== 5-hydroxytryptamine receptor 1A (Htr1a), Mus musculus ==

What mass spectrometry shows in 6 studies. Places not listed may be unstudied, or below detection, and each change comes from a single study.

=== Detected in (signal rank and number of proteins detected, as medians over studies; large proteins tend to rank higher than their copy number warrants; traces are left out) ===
hippocampus — rank 4100 of 7700 (3 studies, 2600 to 4600)
cerebral cortex — rank 4000 of 7000 (1 study)

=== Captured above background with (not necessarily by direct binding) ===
APEX2-CDK3 proximity labeling vs control AAV — biotin-phenol proximity-labeled streptavidin pull-downs from AAV-infected primary mouse cortical neurons — quantified only in APEX2-CDK3 (n=3)
PSD95 intrabody-TurboID vs control TurboID, AppNL-G-F mice, 6 months — biotinylated proteins captured from hippocampal CA1 pyramidal neurons of mice — 2.4× (n=4)
PSD95-TurboID in stratum radiatum vs control TurboID — biotinylated proteins captured from hippocampal CA1 of mice — 3.2× (n=4)